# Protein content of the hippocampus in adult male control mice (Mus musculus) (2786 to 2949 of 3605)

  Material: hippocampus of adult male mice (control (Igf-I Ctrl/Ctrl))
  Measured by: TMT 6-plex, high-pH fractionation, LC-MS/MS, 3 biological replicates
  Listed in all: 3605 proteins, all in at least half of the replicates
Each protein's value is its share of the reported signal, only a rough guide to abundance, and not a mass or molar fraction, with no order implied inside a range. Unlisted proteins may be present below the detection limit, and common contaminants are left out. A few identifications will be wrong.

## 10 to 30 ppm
  Abca1 – Phospholipid-transporting ATPase ABCA1
  Abcd3 – ATP-binding cassette sub-family D member 3
  Aimp2 – Aminoacyl tRNA synthase complex-interacting multifunctional protein 2
  Ampd3 – AMP deaminase 3
  Ankrd49 – Ankyrin repeat domain-containing protein 49
  Arhgdib – Rho GDP-dissociation inhibitor 2
  Arhgef1 – Rho guanine nucleotide exchange factor 1
  Arpc1b – Actin-related protein 2/3 complex subunit 1B
  Arvcf – Splicing regulator ARVCF
  Asap2 – Arf-GAP with SH3 domain, ANK repeat and PH domain-containing protein 2
  Atp8a2 – Phospholipid-transporting ATPase IB
  Atrn – Attractin
  Bckdha – 2-oxoisovalerate dehydrogenase subunit alpha, mitochondrial
  Begain – Brain-enriched guanylate kinase-associated protein
  C1ql3 – Complement C1q-like protein 3
  Cadps2 – Calcium-dependent secretion activator 2
  Camsap1 – Calmodulin-regulated spectrin-associated protein 1
  Cast – Calpastatin
  Ccdc85a – Coiled-coil domain-containing protein 85A
  Cdh13 – Cadherin-13
  Ckm – Creatine kinase M-type
  Clcn6 – H(+)/Cl(-) exchange transporter 6
  Coa7 – Cytochrome c oxidase assembly factor 7
  Coq8a – Atypical kinase COQ8A, mitochondrial
  Cpsf1 – Cleavage and polyadenylation specificity factor subunit 1
  D430041D05Rik – RIKEN cDNA D430041D05 gene
  Dars2 – Aspartate--tRNA ligase, mitochondrial
  Dgkh – Diacylglycerol kinase eta
  Dgkq – Diacylglycerol kinase theta
  Dkc1 – H/ACA ribonucleoprotein complex subunit DKC1
  Dpp8 – Dipeptidyl peptidase 8
  Ech1 – Delta(3,5)-Delta(2,4)-dienoyl-CoA isomerase, mitochondrial
  Edc4 – Enhancer of mRNA-decapping protein 4
  Efr3a – Protein EFR3 homolog A
  Eif4g2 – Eukaryotic translation initiation factor 4 gamma 2
  Elavl3 – ELAV-like protein 3
  Endog – Endonuclease G, mitochondrial
  Ephb6 – Ephrin type-B receptor 6
  Esyt1 – Extended synaptotagmin-1
  Ethe1 – Persulfide dioxygenase ETHE1, mitochondrial
  Fam114a2 – Protein FAM114A2
  Fmo1 – Flavin-containing monooxygenase 1
  Fxyd6 – FXYD domain-containing ion transport regulator 6
  G3bp1 – Ras GTPase-activating protein-binding protein 1
  Gbe1 – 1,4-alpha-glucan-branching enzyme
  Ggact – Gamma-glutamylaminecyclotransferase
  Gmppa – Mannose-1-phosphate guanylyltransferase regulatory subunit alpha
  Golga3 – Golgin subfamily A member 3
  Gprc5b – G-protein coupled receptor family C group 5 member B
  Grcc10 – Protein C10
  Gstk1 – Glutathione S-transferase kappa 1
  Gtf2i – General transcription factor II-I
  Haghl – Hydroxyacylglutathione hydrolase-like protein
  Herc3 – Hect domain and RLD 3
  Hmox2 – Heme oxygenase 2
  Hsbp1 – Heat shock factor-binding protein 1
  Igbp1 – Immunoglobulin-binding protein 1
  Ik – Protein Red
  Inf2 – Inverted formin-2
  Itfg1 – T-cell immunomodulatory protein
  Katnal1 – Katanin p60 ATPase-containing subunit A-like 1
  Kndc1 – Kinase non-catalytic C-lobe domain-containing protein 1
  Lama4 – Laminin subunit alpha-4
  Lmtk3 – Serine/threonine-protein kinase LMTK3
  Lpgat1 – Acyl-CoA:lysophosphatidylglycerol acyltransferase 1
  Lrrc73 – Leucine-rich repeat-containing protein 73
  Lsm4 – U6 snRNA-associated Sm-like protein LSm4
  Lsm8 – U6 snRNA-associated Sm-like protein LSm8
  Lztfl1 – Leucine zipper transcription factor-like protein 1
  Macrod2 – ADP-ribose glycohydrolase MACROD2
  Mcam – Cell surface glycoprotein MUC18
  Mertk – Tyrosine-protein kinase Mer
  Mettl26 – Methyltransferase-like 26
  Micos13 – MICOS complex subunit MIC13
  Mlf2 – Myeloid leukemia factor 2
  Mms19 – MMS19 nucleotide excision repair protein homolog
  Mon2 – Protein MON2 homolog
  Mri1 – Methylthioribose-1-phosphate isomerase
  Mrps23 – Small ribosomal subunit protein mS23
  Mrps27 – Small ribosomal subunit protein mS27
  Mrps5 – Small ribosomal subunit protein uS5m
  Mtmr7 – Phosphatidylinositol-3-phosphate phosphatase MTMR7
  Nacad – NAC-alpha domain-containing protein 1
  Nap1l5 – Nucleosome assembly protein 1-like 5
  Napepld – N-acyl-phosphatidylethanolamine-hydrolyzing phospholipase D
  Ndufaf1 – Complex I intermediate-associated protein 30, mitochondrial
  Ndufaf3 – NADH dehydrogenase [ubiquinone] 1 alpha subcomplex assembly factor 3
  Nol3 – Nucleolar protein 3
  Npc1 – NPC intracellular cholesterol transporter 1
  Nsun2 – RNA cytosine C(5)-methyltransferase NSUN2
  Nudt16l1 – Tudor-interacting repair regulator protein
  Nup50 – Nuclear pore complex protein Nup50
  Oplah – 5-oxoprolinase
  Osbpl10 – Oxysterol-binding protein-related protein 10
  Otud6b – Deubiquitinase OTUD6B
  Pdpr – Pyruvate dehydrogenase phosphatase regulatory subunit, mitochondrial
  Phka1 – Phosphorylase b kinase regulatory subunit alpha, skeletal muscle isoform
  Pik3c3 – Phosphatidylinositol 3-kinase catalytic subunit type 3
  Pik3r2 – Phosphatidylinositol 3-kinase regulatory subunit beta
  Pitpnm3 – Membrane-associated phosphatidylinositol transfer protein 3
  Plcb4 – Phosphoinositide phospholipase C
  Plin3 – Perilipin-3
  Plxnb1 – Plexin-B1
  Pmpcb – Mitochondrial-processing peptidase subunit beta
  Pon2 – Serum paraoxonase/arylesterase 2
  Ppip5k1 – Inositol hexakisphosphate and diphosphoinositol-pentakisphosphate kinase 1
  Ppp2r2c – Serine/threonine-protein phosphatase 2A 55 kDa regulatory subunit B gamma isoform
  Ppp6r1 – Serine/threonine-protein phosphatase 6 regulatory subunit 1
  Psmf1 – Proteasome inhibitor PI31 subunit
  Ptrhd1 – Putative peptidyl-tRNA hydrolase PTRHD1
  Purg – Purine-rich element-binding protein gamma
  Q8C3W1 – Uncharacterized protein C1orf198 homolog
  Qki – KH domain-containing RNA-binding protein QKI
  Qrsl1 – Glutamyl-tRNA(Gln) amidotransferase subunit A, mitochondrial
  Rab30 – Ras-related protein Rab-30
  Rabgap1l – Rab GTPase-activating protein 1-like
  Rdh14 – Retinol dehydrogenase 14
  Retreg2 – Reticulophagy regulator 2
  Rtn4ip1 – NAD(P)H oxidoreductase RTN4IP1, mitochondrial
  Sdsl – Serine dehydratase-like
  Setd3 – Actin-histidine N-methyltransferase
  Shank3 – SH3 and multiple ankyrin repeat domains protein 3
  Slc25a24 – Mitochondrial adenyl nucleotide antiporter SLC25A24
  Smcr8 – Guanine nucleotide exchange protein SMCR8
  Snrpb2/Snrpa – U2 small nuclear ribonucleoprotein B''
  Speg – Striated muscle-specific serine/threonine-protein kinase
  Stim1 – Stromal interaction molecule 1
  Stk25 – Serine/threonine-protein kinase 25
  Stx16 – Syntaxin-16
  Stx6 – Syntaxin-6
  Tacc1 – Transforming acidic coiled-coil-containing protein 1
  Tamm41 – Phosphatidate cytidylyltransferase, mitochondrial
  Taok1 – Serine/threonine-protein kinase TAO1
  Tbc1d24 – TBC1 domain family member 24
  Tbcd – Tubulin-specific chaperone D
  Tdrp – Testis development-related protein
  Tex2 – Testis-expressed protein 2
  Tfam – Transcription factor A, mitochondrial
  Tfrc – Transferrin receptor protein 1
  Timm22 – Mitochondrial import inner membrane translocase subunit Tim22
  Tmem201 – Transmembrane protein 201
  Tmem33 – Transmembrane protein 33
  Tmpo – Lamina-associated polypeptide 2, isoforms beta/delta/epsilon/gamma
  Tomm20 – Mitochondrial import receptor subunit TOM20 homolog
  Tomm40 – Mitochondrial import receptor subunit TOM40 homolog
  Tpmt – Thiopurine S-methyltransferase
  Trappc2l – Trafficking protein particle complex subunit 2-like protein
  Trappc5 – Trafficking protein particle complex subunit 5
  Trmt112 – Multifunctional methyltransferase subunit TRM112-like protein
  Ttll12 – Tubulin--tyrosine ligase-like protein 12
  Tubal3 – Tubulin alpha chain-like 3
  Tubg2/Tubg1 – Tubulin gamma-2 chain
  Txndc12 – Thioredoxin domain-containing protein 12
  Ube4a – Ubiquitin conjugation factor E4 A
  Urod – Uroporphyrinogen decarboxylase
  Vps25 – Vacuolar protein-sorting-associated protein 25
  Vps36 – Vacuolar protein-sorting-associated protein 36
  Vps41 – Vacuolar protein sorting-associated protein 41 homolog
  Vti1b – Vesicle transport through interaction with t-SNAREs homolog 1B
  Washc2 – WASH complex subunit 2
  Wdr13 – WD repeat-containing protein 13
  Wdr41 – WD repeat-containing protein 41
  Xpo5 – Exportin-5
  Zc3h15 – Zinc finger CCCH domain-containing protein 15